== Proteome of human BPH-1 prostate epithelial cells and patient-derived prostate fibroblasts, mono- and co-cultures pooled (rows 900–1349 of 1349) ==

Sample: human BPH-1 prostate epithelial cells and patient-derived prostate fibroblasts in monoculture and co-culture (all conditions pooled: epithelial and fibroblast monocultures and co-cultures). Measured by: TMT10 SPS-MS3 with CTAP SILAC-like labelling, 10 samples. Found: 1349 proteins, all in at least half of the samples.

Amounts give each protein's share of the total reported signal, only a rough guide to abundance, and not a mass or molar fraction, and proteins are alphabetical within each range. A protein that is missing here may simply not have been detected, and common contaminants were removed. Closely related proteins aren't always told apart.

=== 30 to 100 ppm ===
* ABHD14B
* ACBD3
* ACOT9
* ADAM9
* ADK
* AHSA1
* AIMP2
* AK1
* ALDH1A3
* ALDH7A1
* AP3D1
* API5
* ARF6
* ARFGAP1
* ARHGDIA
* ASNS
* ASS1
* ATP1B3
* ATP5PD
* ATP6V0A1
* ATP6V1E1
* BZW1
* CAB39
* CCDC80
* CD151
* CD63
* CD82
* CDC37
* CHMP4B
* CHP1
* CIRBP
* CMBL
* CNN1
* CNN2
* COL1A2
* CORO1B
* COX4I1
* COX7A2
* CPNE3
* CPT1A
* CTNNA1
* CTNNBL1
* CTPS1
* CYB5R1
* DCTN5
* DDAH1
* DKC1
* DNAJA1
* DNAJB11
* DNASE2
* DNM1L
* DYNC1I2
* EGFR
* EIF3D
* EIF3G
* EIF3H
* EIF4G2
* EIF5
* ELOC
* EMILIN1
* ENO2
* ESYT2
* ETF1
* EWSR1
* FDFT1
* FDXR
* FKBP7
* FLII
* FLOT1
* FLOT2
* FUS
* GAA
* GALNT2
* GFUS
* GLOD4
* GMPS
* GNPDA1/GNPDA2
* GOLGA3
* GORASP2
* GREM1
* GYG1
* HARS1
* HMGCL
* HMGCS1
* HNRNPAB
* HNRNPL
* HPRT1
* IAH1
* IDH3A
* IGF2
* IGFBP3
* ILF2
* ILK
* IVD
* KCTD12
* KHDRBS1
* KPNA4
* KYNU
* LAMTOR1
* LAMTOR5
* LETM1
* LPP
* LRPAP1
* LRRC47
* LYPLA1
* MAP1A
* MAP2K1
* MCM3
* ME2
* MRC2
* MTHFD2
* MXRA7
* MYADM
* MYG1
* NAP1L4
* NDUFA4
* NDUFA5
* NDUFS1
* NEDD8
* NENF
* NOB1
* NOMO1/NOMO3/NOMO2
* NSF
* NUCB1
* NUDC
* NUDT21
* NUDT5
* OAT
* OCIAD1
* OSBP/OSBP2
* PABPC4
* PALM2AKAP2
* PAPSS2
* PDAP1
* PDCD6
* PDHB
* PDLIM2
* PEA15
* PFDN1
* PGM2
* PITPNA
* PNP
* POR
* PPA2
* PPP3CA/PPP3CB
* PRAF2
* PREP
* PRKAR1A
* PRNP
* PROCR
* PRPF19
* PRPF8
* PRRC1
* PRXL2A
* PSMB5
* PSMC4
* PSMD12
* PSMD4
* PSMD5
* PSMD6
* PSMD7
* PSMD8
* PTGES
* PTGES3
* PTMS
* PURA
* PXDN
* PYCARD
* RAB13
* RAB18
* RAB3B
* RAD23A
* RAI14
* RBM14
* RBM39
* RCC1
* RECQL
* RHOG
* RPRD1B
* RPS11
* RPS23
* RPS29
* S100A13
* SAE1
* SBDS
* SCAMP3
* SCFD1
* SCRN1
* SDHA
* SEC11A
* SEC61B
* SERPINB1
* SERPINB5
* SF3A1
* SF3B2
* SFXN3
* SGTA
* SH3GL1
* SIGMAR1
* SLC16A1
* SLC2A1
* SLC35F6
* SLC7A5
* SMAP
* SNRPA
* SNRPN/SNRPB
* SNX12
* SNX9
* SORD
* SPCS3
* SRM
* SRP68
* SRSF7
* SRSF9
* SSR4
* ST13/ST13P4/ST13P5
* STAT3
* STK24/STK26/STK25
* STMN1
* STRAP
* STT3B
* STX12
* STX7
* SUCLG1
* SUCLG2
* SUMF2
* TCIRG1
* TES
* TFPI
* TFPI2
* THOP1
* TIAL1/TIA1
* TM9SF4
* TMEM109
* TMPO
* TMSB10
* TOMM40
* TOMM70
* TPR
* TRA2B
* TRAPPC3
* TRMT112
* TWF2
* U2AF1
* U2AF2
* UBAP2L
* UBE2M
* UFM1
* UGP2
* USP14
* VAPA
* VCAN
* XPO1

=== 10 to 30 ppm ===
* ABCD3
* ACAA1
* ACIN1
* ANP32E
* APEH
* ARL3
* ARSB
* ATP5MK
* ATP6V1G1/ATP6V1G2
* BAX
* BOP1
* BRIX1
* CAD
* CARHSP1
* CDK5RAP3
* CDV3
* CHMP5
* CISD1
* COL1A1
* COL4A2
* COLGALT1
* CSNK2B
* CSRP2
* CTSK
* DDX21
* DDX6
* DIAPH1
* DNPH1
* DPM1
* DUSP3
* DYNC1LI2
* EDF1
* EHD4
* EIF3J
* ELOB
* ENOPH1
* EPS8L2
* ERGIC1
* FAM98B
* FGF2
* GAR1
* GBP1/GBP2
* GOLT1B
* GOT1
* GSTM1/GSTM4
* HAT1
* HEBP2
* HLA-A
* HMGN4
* HYPK
* ICAM1
* IDE
* IPO9
* KANK2
* KLC1
* LAMTOR2
* LARP1
* LARS1
* LIMA1
* LPCAT2
* LSM3
* MACF1
* MCM2
* MCM4
* MCM6
* MME
* MRPS34
* MYL9
* NAGK
* NCEH1
* NDRG1
* NDUFB1
* NEXN
* NIT2
* NPC1
* NPLOC4
* NSUN2
* NUMA1
* OGDH
* OPA1
* PACSIN2/PACSIN1
* PBXIP1
* PDHA1
* PFDN5
* PFN2
* PLAA
* PLOD3
* PLPP1
* POLR1C
* PRPF40A
* PRPS2/PRPS1/PRPS1L1
* PSMD13
* PSPC1
* PTPA
* PTPN11
* QDPR
* RAB21
* RANGAP1
* RBM4B/RBM4
* RCC2
* RFC4
* RPS24
* RSL1D1
* S100A16
* SAFB
* SEC63
* SF3A3
* SF3B3
* SH3KBP1
* SKP1
* SMS
* SPON2
* SPR
* SRSF10/SRSF12
* STAU1
* STC1
* SUPT16H
* TACSTD2
* TAF15
* TAX1BP3
* TBCB
* THOC3
* TIMM44
* TMED5
* TNKS1BP1
* TOLLIP
* TOMM22
* TOMM34
* TOP1
* TSPAN6
* UBA2
* UBE2K
* UBXN1
* UQCRH
* VASP
* VBP1
* XRN2
* YARS2

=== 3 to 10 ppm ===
* ADD3
* ALG1
* AP1G1
* BUD31
* CKMT1A/CKMT2
* CSDE1
* CSNK2A3/CSNK2A1
* CYRIB
* DSP
* EDC4
* EIF3I
* EIF4B
* FKBP4
* GLG1
* GLRX3
* GNB1
* HK2/HK3
* HMOX2
* HSPB6
* IL18
* JPT2
* LMO7
* LSM7/CASKIN2
* MCM5
* MESD
* MYO1B
* NDUFAB1
* PFDN6
* POFUT1
* POSTN
* PTPN1
* PUF60
* PURB
* RAP2B/RAP2C/RAP2A
* RDX
* SCRIB/LRRC1
* SELENOF
* SLIT2
* SNRPF
* SON
* SRC/FYN/YES1/…
* SRP9
* TIGAR
* TOM1
* TPD52
* UBA5
* UBE2I
* ZC3H15

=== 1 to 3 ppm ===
* ADAR
* ALCAM
* ANXA3
* DNAJA2
* EFHD2
* GCLM
* HMGN1
* IGF2BP3
* PSMG1
* TJP1

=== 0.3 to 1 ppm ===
* MARCKS